# Rho GTPase activating protein 18 (ARHGAP18) in Sus scrofa

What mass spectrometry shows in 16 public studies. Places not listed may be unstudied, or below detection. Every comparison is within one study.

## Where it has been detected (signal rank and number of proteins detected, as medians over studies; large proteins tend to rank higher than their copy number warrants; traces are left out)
* pancreatic ductal organoids; rank 2000 of 8300 (1 study)
* jejunum; rank 1400 of 3500 (1 study)
* ileum; rank 1700 of 3300 (1 study)
* lung; rank 2400 of 6100 (1 study)
* kidney; rank 1800 of 3300 (1 study)
* distal colon; rank 1800 of 3200 (1 study)
* duodenum; rank 2000 of 3500 (1 study)
* pituitary gland; rank 2800 of 6400 (1 study)
* proximal colon; rank 2100 of 3500 (1 study)
* lung; rank 2700 of 4600 (1 study)
* right ventricle; rank 3000 of 5000 (1 study)
* pancreas; rank 3500 of 6900 (1 study)
* right atrium; rank 3000 of 5200 (1 study)
* anterior pituitary cells; rank 3500 of 6400 (1 study)
* liver; rank 3300 of 5600 (1 study)
* left ventricle; rank 3100 of 5000 (1 study)
* longissimus dorsi muscle; rank 3300 of 5100 (1 study)
* endometrium; rank 3400 of 5100 (1 study)
* left atrium; rank 3500 of 5200 (1 study)

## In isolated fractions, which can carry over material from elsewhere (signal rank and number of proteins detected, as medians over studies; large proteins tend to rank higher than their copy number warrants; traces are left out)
* seminal plasma, extracellular vesicles; rank 270 of 1700 (3 studies, 230 to 300)

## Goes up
* skeletal muscle (tibialis cranialis) of 3.5-month-old pigs | Duchenne muscular dystrophy model (DMD exon 52 deletion) vs wild type | 1.7x (n=3)